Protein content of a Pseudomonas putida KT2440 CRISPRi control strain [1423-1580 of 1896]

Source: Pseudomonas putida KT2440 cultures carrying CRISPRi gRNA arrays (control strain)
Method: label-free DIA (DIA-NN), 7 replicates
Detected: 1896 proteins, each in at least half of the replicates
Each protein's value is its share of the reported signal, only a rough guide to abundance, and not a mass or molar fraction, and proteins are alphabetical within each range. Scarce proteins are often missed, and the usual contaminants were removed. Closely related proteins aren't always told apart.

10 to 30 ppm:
Leucyl/phenylalanyl-tRNA--protein transferase (aat) [Q88FS7]
Acetyl-coenzyme A synthetase 2 (acsA2) [Q88DW6]
DNA-binding response regulator AgmR (agmR) [Q88JI4]
Agmatine deiminase (aguA) [Q88R68]
Shikimate kinase (aroK) [Q88CV1]
Bifunctional ligase/repressor BirA (birA) [Q88QQ1]
Cytochrome c oxidase, cbb3-type, subunit II (ccoO-2) [Q88F43]
Cbb3-type cytochrome c oxidase subunit (ccoP-2) [Q88F41]
Precorrin-3B C17-methyltransferase (cobJ) [Q88DJ9]
DNA-binding response regulator ColR (colR) [Q88PE9]
D-amino acid dehydrogenase 2 (dadA2) [Q88CB1]
Thiol:disulfide interchange protein DsbE (dsbE) [Q88EY1]
D-erythrose-4-phosphate dehydrogenase (epd) [Q88D63]
Iron-sulfur cluster insertion protein ErpA (erpA) [Q88QQ5]
Acyl-CoA ligase (fadDx) [Q88KS6]
2,4-dienoyl-CoA reductase FadH (fadH) [Q88LC7]
Ferredoxin 1 (fdxA) [P0A122]
Dihydrofolate reductase (folA) [Q88CP8]
Glycerol-3-phosphate regulon repressor (glpR) [Q88NX9]
Glutamyl-tRNA reductase (hemA) [Q88PW6]
Ferrochelatase (hemH) [Q88PV4]
Coproporphyrinogen-III oxidase (hemN) [Q88F35]
High frequency lysogenization protein HflD homolog (hflD) [Q88FR8]
Homogentisate 1,2-dioxygenase (hmgA) [Q88E47]
DNA polymerase III, delta subunit (holA) [Q88DM9]
Integration host factor subunit beta (ihfB) [P0A128]
2-C-methyl-D-erythritol 2,4-cyclodiphosphate synthase (ispF) [Q88MF3]
7-methyl-GTP pyrophosphatase (maf-2) [Q88LM1]
Methyl-accepting chemotaxis protein McpA (mcpA) [Q88KP1]
Cyclic pyranopterin monophosphate synthase (moaC) [Q88NC0]
Molybdopterin biosynthesis MoeA protein (moeA) [Q88L14]
Methylthioribose-1-phosphate isomerase (mtnA) [Q88M09]
UDP-N-acetylenolpyruvoylglucosamine reductase (murB) [Q88LM5]
HTH-type transcriptional repressor NicR (nicR) [Q88FY0]
3-hydroxybutyryl-CoA dehydrogenase (paaH) [Q88GG9]
Protein-L-isoaspartate O-methyltransferase (pcm) [Q88MF0]
Pyridoxine/pyridoxamine 5'-phosphate oxidase (pdxH) [Q88NS5]
Phenylacetic acid degradation transcriptional repressor (phaN) [Q88HR7]
Type IV pili methyl-accepting chemotaxis transducer PilJ (pilJ) [Q88D39]
Glycerol-3-phosphate acyltransferase (plsB) [Q88MQ0]
Phosphate acyltransferase (plsX) [Q88LL8]
Putrescine ABC transporter, permease protein (potI) [Q88CK3]
Uncharacterized protein (PP_0019) [Q88RW0]
1-acyl-sn-glycerol-3-phosphate acyltransferase, putative (PP_0058) [Q88RS1]
Transcriptional regulator, Fur family (PP_0119) [Q88RL0]
DUF2782 domain-containing protein (PP_0122) [Q88RK7]
ABC transporter, ATP-binding protein, putative (PP_0141) [Q88RI8]
ABC transporter, permease protein, putative (PP_0142) [Q88RI7]
GGDEF domain protein (PP_0165) [Q88RG5]
Hydrolase, haloacid dehalogenase-like family (PP_0259) [Q88R75]
Probable Fe(2+)-trafficking protein (PP_0285) [Q88R49]
Oxalate/formate antiporter, putative (PP_0288) [Q88R46]
Heptose kinase WapP, putative (PP_0345) [Q88QY9]
Uncharacterized protein (PP_0430) [Q88QQ8]
Ethanolamine transporter (PP_0544) [Q88QF0]
Extracellular protein, putative (PP_0570) [Q88QC4]
Methyltransferase, putative (PP_0578) [Q88QB6]
Heavy metal translocating P-type ATPase (PP_0586) [Q88QA8]
N-carbamoyl-beta-alanine amidohydrolase, putative (PP_0614) [Q88Q81]
Chromosome partitioning protein (PP_0694) [Q88Q04]
Renalase (PP_0742) [Q88PV6]
Ferredoxin, 2Fe-2S (PP_0847) [Q88PK3]
Glycine betaine/carnitine/choline ABC transporter, permease protein, putative (PP_0871) [Q88PH9]
ATPase (PP_0919) [Q88PD1]
YhdP central domain-containing protein (PP_0938) [Q88PB2]
Peptidase, M23/M37 family (PP_1026) [Q88P27]
MutT/nudix family protein (PP_1062) [Q88NZ1]
Uncharacterized protein (PP_1120) [Q88NT4]
Corrinoid adenosyltransferase (PP_1349) [Q88N66]
Heme utilization protein (PP_1399) [Q88N17]
Tricarboxylate transport protein TctC, putative (PP_1418) [Q88N00]
CBS domain protein (PP_1459) [Q88MV9]
DUF4398 domain-containing protein (PP_1503) [Q88MR6]
CinA domain protein (PP_1628) [Q88ME5]
AMP nucleosidase (PP_1631) [Q88ME2]
DnaA family protein (PP_1668) [Q88MA6]
NLP/P60 family protein (PP_1669) [Q88MA5]
ABC transporter (PP_1737) [Q88M38]
Glycosyl transferase, group 2 family protein (PP_1792) [Q88LY4]
Uncharacterized protein (PP_1795) [Q88LY1]
Spermidine synthase (PP_1867) [Q88LR2]
Endolytic murein transglycosylase (PP_1918) [Q88LL2]
Deoxynucleotide monophosphate kinase, putative (PP_1964) [Q88LG8]
Acyl-CoA thioesterase (PP_1980) [Q88LF3]
DUF2797 domain-containing protein (PP_2016) [Q88LB9]
Lipoprotein, putative (PP_2121) [Q88L16]
Soluble lytic transglycosylase, putative (PP_2130) [Q88L07]
PilZ domain-containing protein (PP_2164) [Q88KX5]
Peptidase, U32 family (PP_2206) [Q88KT3]
Acyl-CoA dehydrogenase family protein (PP_2216) [Q88KS3]
Sensory box protein (PP_2258) [Q88KN2]
Uncharacterized protein (PP_2294) [Q88KJ6]
MarR family transcriptional regulator (PP_2296) [Q88KJ4]
Lipoprotein, putative (PP_2306) [Q88KI4]
Sensory box histidine kinase/response regulator (PP_2354) [Q88KD6]
SGNH/GDSL hydrolase family protein (PP_2387) [Q88KA3]
Transcriptional regulator, LysR family (PP_2436) [Q88K55]
Transcriptional regulator, TetR family (PP_2475) [Q88K18]
Butanol dehydrogenase, NADH-dependent, putative (PP_2492) [Q88K01]
Nuclear transport factor 2 family protein (PP_2950) [Q88IP9]
Acetoacetyl-CoA synthetase, putative (PP_3071) [Q88IC8]
Glycosyl transferase, group 1 family protein (PP_3139) [Q88I62]
Glycosyl transferase, group 2 family protein (PP_3140) [Q88I61]
Transcriptional regulator, LysR family (PP_3227) [Q88HX6]
Acetyltransferase, GNAT family (PP_3406) [Q88HF3]
Uncharacterized protein (PP_3441) [Q88HB9]
Magnesium chelatase, subunit ChII (PP_3506) [Q88H59]
Methyl-accepting chemotaxis transducer (PP_3557) [Q88H08]
Uncharacterized protein (PP_3699) [Q88GM2]
Response regulator (PP_3762) [Q88GG2]
SCP2 domain-containing protein (PP_3924) [Q88G02]
5-hydroxyisourate hydrolase (PP_4285) [Q88F14]
S-adenosylmethionine-dependent methyltransferase domain-containing protein (PP_4306) [Q88EZ4]
Transcriptional regulator, GntR family (PP_4345) [Q88EV7]
DUF2790 domain-containing protein (PP_4488) [Q88EH5]
DNA-binding response regulator (PP_4503) [Q88EG2]
Aerotaxis receptor, putative (PP_4521) [Q88EE4]
Mechanosensing system component YbdG (PP_4533) [Q88ED2]
Transcriptional regulator, LysR family (PP_4539) [Q88EC7]
N-acetyltransferase (PP_4543) [Q88EC3]
Activator of Hsp90 ATPase homologue 1/2-like C-terminal domain-containing protein (PP_4554) [Q88EB2]
Metallopeptidase, zinc binding (PP_4657) [Q88E11]
Transcriptional regulator, LysR family (PP_4668) [Q88E00]
NYN domain-containing protein (PP_4769) [Q88DQ4]
Sel1 repeat family protein (PP_4785) [Q88DN9]
Branched-chain amino acid ABC transporter, ATP-binding protein, putative (PP_4845) [Q88DI0]
DnaK protein, putative (PP_4849) [Q88DH6]
Branched-chain amino acid ABC transporter, ATP-binding protein (PP_4863) [Q88DG2]
HDOD domain-containing protein (PP_4906) [Q88DC1]
Esterase (PP_4916) [Q88DB1]
GNAT family N-acetyltransferase (PP_4942) [Q88D85]
Sensory box protein/response regulator (PP_4959) [Q88D68]
Gamma-butyrobetaine hydroxylase-like N-terminal domain-containing protein (PP_5002) [Q88D26]
Ribosomal RNA small subunit methyltransferase E (PP_5019) [Q88D10]
Pyridoxal phosphate homeostasis protein (PP_5094) [Q88CT6]
DUF4426 domain-containing protein (PP_5099) [Q88CT1]
Sulfur carrier protein ThiS (PP_5105) [Q88CS5]
Aldehyde dehydrogenase (PP_5120) [Q88CR0]
Hydrolase, haloacid dehalogenase-like family (PP_5147) [Q88CN3]
DUF2059 domain-containing protein (PP_5160) [Q88CM0]
Transcriptional regulator SutA RNAP-binding domain-containing protein (PP_5232) [Q88CE9]
YjiS-like domain-containing protein (PP_5274) [Q88CA7]
Long-chain acyl-CoA thioester hydrolase family protein (PP_5331) [Q88C52]
Acetyltransferase, GNAT family (PP_5345) [Q88C38]
Uncharacterized protein (PP_5391) [Q88BZ2]
PqqA peptide cyclase (pqqE) [Q88QV8]
Peptidyl-tRNA hydrolase (pth) [Q88PX8]
ATP-dependent DNA helicase RecQ (recQ) [Q88EE9]
Recombination protein RecR (recR) [Q88F32]
Riboflavin biosynthesis protein RibD (ribD) [Q88QH9]
Ribosomal RNA large subunit methyltransferase H (rlmH) [Q88DL7]
Holliday junction branch migration complex subunit RuvA (ruvA) [Q88NJ1]
L-serine dehydratase, iron-sulfur-dependent, single chain form (sda-2) [Q88P66]
FAD assembly factor SdhE (sdhE) [Q88MZ4]
Phosphohistidine phosphatase SixA (sixA) [Q88FD1]
Chromosome partition protein Smc (smc) [Q88F23]
Biopolymer transport protein TolA (tolA) [Q88NI6]
Urease subunit beta (ureB) [Q88J05]